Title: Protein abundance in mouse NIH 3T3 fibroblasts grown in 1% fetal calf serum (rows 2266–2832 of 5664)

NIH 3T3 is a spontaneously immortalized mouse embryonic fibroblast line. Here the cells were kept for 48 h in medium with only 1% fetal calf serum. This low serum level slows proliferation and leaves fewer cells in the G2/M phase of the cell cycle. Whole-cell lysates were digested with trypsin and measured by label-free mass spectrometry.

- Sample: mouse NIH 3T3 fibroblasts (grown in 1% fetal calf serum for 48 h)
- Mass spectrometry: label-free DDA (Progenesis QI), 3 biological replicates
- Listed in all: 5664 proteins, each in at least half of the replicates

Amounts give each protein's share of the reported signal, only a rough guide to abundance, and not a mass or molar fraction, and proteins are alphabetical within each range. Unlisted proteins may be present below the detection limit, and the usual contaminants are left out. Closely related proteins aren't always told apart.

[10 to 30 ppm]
- Aars2
- Abcc10
- Acadsb
- Acot7
- Acox2
- Acsl3
- Actl6a
- Adnp
- Afg3l1
- Agap3
- Ahsa2
- Aimp2
- Ak1
- Akap1
- Akr1b7
- Akt1
- Akt1s1
- Akt2
- Alpk2
- Alpk3
- Antxr1
- Anxa11
- Ap1b1
- Ap2a2
- Apeh
- Apoo
- Appl1
- Aprt
- Arfgap3
- Arhgap21
- Arhgap35
- Arid4b
- Arln
- Armcx2
- Arpc2
- Asap1
- Ash2l
- Aspscr1
- Asxl3
- Atf7ip
- Atp2a3
- Atp2b4
- Atp5f1e
- Atp5mg
- Atp6v1h
- Auh
- Axl
- B2m
- B4galnt4
- B4galt1
- Babam1
- Bag5
- Bbx
- Bcas2
- Bcat1
- Bcl2l13
- Blmh
- Brix1
- Brk1
- Bzw1
- Calcoco1
- Camkk1
- Cask
- Cav2
- Cbfb
- Cbr1
- Cbr3
- Ccdc102a
- Ccdc124
- Ccdc126
- Ccdc137
- Ccdc25
- Ccdc86
- Ccnt1
- Cd34
- Cdk12
- Cdk16
- Cdk17
- Cdk2
- Cdk5
- Cdk5rap1
- Cdk6
- Cdo1
- Cep63
- Chaf1b
- Chmp2a
- Chst9
- Chtf18
- Cisd1
- Clcc1
- Cmtm3
- Cnot1
- Cnot11
- Cnpy4
- Cog1
- Col16a1
- Commd1
- Cops3
- Cpa4
- Cpne3
- Cpq
- Cpsf7
- Creb1
- Crebbp
- Crlf3
- Csad
- Csnk2a2
- Csnk2b
- Cst3
- Cstf3
- Ctdspl2
- Ctsz
- Cul3
- Dab2
- Dap3
- Dclk3
- Dcp1a
- Dctn4
- Ddi2
- Ddx10
- Ddx50
- Ddx51
- Ddx54
- Ddx59
- Dhx29
- Dip2b
- Dis3
- Dis3l2
- Dlgap4
- Dnajb12
- Dnajc1
- Dnajc9
- Dock6
- Dok1
- Dph2
- Dpp3
- Drg1
- Dtna
- Dtnb
- Dzank1
- E2f4
- Eci2
- Eef2k
- Eefsec
- Ehd4
- Ehmt2
- Eif2b5
- Eif3f
- Eif3k
- Eif4ebp2
- Eif4g3
- Elac2
- Eloa
- Elp1
- Eml1
- Enah
- Epb41l1
- Epc2
- Ephx1
- Eral1
- Ethe1
- Evi5
- Exoc2
- Exoc3
- Exoc7
- Exosc6
- Exosc9
- Ezh2
- Fam162a
- Fam222b
- Fam50b
- Fam91a1
- Far1
- Fbf1
- Fbxo6
- Fgfr4
- Fkbp11
- Fkbp8
- Flot1
- Flywch1
- Fnbp1l
- Fnip1
- Foxk1
- Frmd4a
- Fyb2
- Galnt7
- Gapvd1
- Gar1
- Gclm
- Gfus
- Glrx5
- Gmpr2
- Gna12
- Gna13
- Gnal
- Gnat1
- Gnat2
- Gng5
- Gnl3l
- Golim4
- Gpc1
- Grwd1
- Gsk3b
- Gsr
- Gsta4
- Gstm2
- Gstm5
- Hacd2
- Hagh
- Haus5
- Hells
- Herc2
- Heyl
- Hk2
- Hmgcl
- Hmgcr
- Hmgn2
- Hmox2
- Hook2
- Hprt1
- Hs1bp3
- Hsd17b12
- Hspbp1
- Hypk
- Ibtk
- Ica1
- Ide
- Idh3g
- Ifi204
- Ift74
- Ikbip
- Ilf2
- Ipo9
- Isy1
- Itgb5
- Kalrn
- Kdm2a
- Kdm3b
- Klc2
- Klhdc4
- Kri1
- Kti12
- L3hypdh
- Lamb3
- Lamp1
- Lats1
- Lclat1
- Ldlr
- Lemd2
- Letm1
- Lgmn
- Lig3
- Lin7a
- Lnpk
- Loxl1
- Ltbp3
- Ltn1
- Luc7l3
- Lxn
- Maco1
- Maff
- Maged1
- Man2b2
- Map3k13
- Map4k5
- Mapk14
- Mapk1ip1l
- Mapre2
- Mapre3
- Marf1
- Mark3
- Mast3
- Mat2b
- Mbd1
- Med10
- Med12l
- Med14
- Med26
- Mepce
- Mettl26
- Mfge8
- Mia2
- Micu2
- Mmgt1
- Mmp14
- Mob1a
- Mob1b
- Mob3a
- Mon2
- Morc2a
- Mrc2
- Mrpl15
- Mrpl41
- Mrpl54
- Mrps31
- Mrto4
- Msto1
- Mtif3
- Mtres1
- Mxra7
- Myo9b
- Mypn
- Naf1
- Nbn
- Ncaph
- Ncaph2
- Ncbp3
- Ncln
- Ncor2
- Ndufa12
- Ndufa7
- Ndufa8
- Ndufaf5
- Ndufv2
- Nefl
- Nek9
- Nelfa
- Nelfe
- Nf1
- Nfib
- Nfic
- Nfkb1
- Nfu1
- Ngdn
- Nipbl
- Nipsnap1
- Nln
- Nmral1
- Nmt2
- Noc2l
- Noc4l
- Nol10
- Nol11
- Nol9
- Nosip
- Nsa2
- Nsd2
- Nsd3
- Nub1
- Nubp2
- Nudt9
- Nup133
- Ogt
- Os9
- Osbpl11
- Osmr
- Ostf1
- Papolg
- Pard3
- Parva
- Paxbp1
- Pdzd8
- Pepd
- Pfn2
- Pgm2
- Phactr4
- Phf5a
- Phpt1
- Piezo1
- Pik3r2
- Pkmyt1
- Plod1
- Plpbp
- Pmm2
- Pmpca
- Pmpcb
- Pno1
- Poglut2
- Pogz
- Pole3
- Polr1g
- Ppa2
- Ppan
- Ppif
- Ppig
- Ppme1
- Ppp1cc
- Ppp1r10
- Ppp1r13l
- Ppp1r21
- Ppp2r1b
- Ppp2r5e
- Ppp3cb
- Ppp4r1
- Ppt1
- Prkaa1
- Pros1
- Prp4k
- Prpf31
- Prpf38b
- Prps1
- Prr12
- Prrx2
- Prune2
- Psma3
- Psma4
- Psmb4
- Ptk2
- Ptpn14
- Ptprg
- Pum3
- Pus10
- Pxdn
- Q9D937 (Uncharacterized protein C11orf98 homolog)
- Rab11fip5
- Rab13
- Rab14
- Rab21
- Rab3gap1
- Rab6a
- Racgap1
- Rala
- Rap1a
- Rbm12
- Rbm15
- Rbm34
- Rbx1
- Rcor2
- Recql4
- Rimklb
- Rnf114
- Rnf40
- Rpa2
- Rps6ka3
- Rragc
- Rras2
- Rrp15
- Rrp7a
- Rrp9
- RtcA
- Rybp
- Scaf8
- Scyl2
- Sec16a
- Sec24a
- Sephs1
- Septin10
- Sf3b5
- Sfswap
- Sh3pxd2a
- Shoc2
- Slc12a4
- Slc1a4
- Slc1a5
- Slc25a1
- Slc25a12
- Slc25a46
- Slc37a1
- Slc38a2
- Slu7
- Smap1
- Smarca1
- Smarcal1
- Smarcb1
- Smu1
- Snrpg
- Snx15
- Snx27
- Sp1
- Specc1l
- Spen
- Spg21
- Spty2d1
- Sri
- Srp14
- Ssr1
- Ssr4
- Stk10
- Stk24
- Stk39
- Stmn4
- Stmp1
- Strc
- Strn4
- Stx7
- Stxbp1
- Sumo1
- Swap70
- Syap1
- Synj2
- Synrg
- Taf4b
- Taf8
- Taf9
- Tanc1
- Tbc1d17
- Tbc1d24
- Tbc1d2b
- Tbc1d5
- Tbc1d8b
- Tcf3
- Tead2
- Tead4
- Tex44
- Tfdp1
- Tgfb1i1
- Tmed10
- Tmed9
- Tmem106b
- Tnik
- Tomm22
- Tomm34
- Tomm70
- Tonsl
- Topbp1
- Tor1aip2
- Trappc11
- Trappc12
- Trim25
- Trim33
- Trim58
- Trip6
- Trmt11
- Trmt2a
- Trnt1
- Trps1
- Tsfm
- Ttc3
- Ttll12
- Uba6
- Ubap1
- Ube2d3
- Ube3a
- Ubfd1
- Ubl5
- Uchl3
- Umps
- Uqcc4
- Uqcrb
- Uqcrh
- Uqcrq
- Uri1
- Usp10
- Usp7
- Utp11
- Utp25
- Utp3
- Vamp3
- Vamp8
- Vcan
- Vcpip1
- Vma12
- Wac
- Wasf2
- Washc1
- Wbp2
- Wdhd1
- Wipf1
- Wipi2
- Xpnpep1
- Xrcc6
- Yeats2
- Yy1
- Zc3h13
- Zc3h6
- Zcchc8
- Zeb2
- Zfp36l2
- Znf326
- Znf462
- Znf592
- Znf598
- Znf622
- Znf629
- Znf706
- Znrf2
- Zrsr2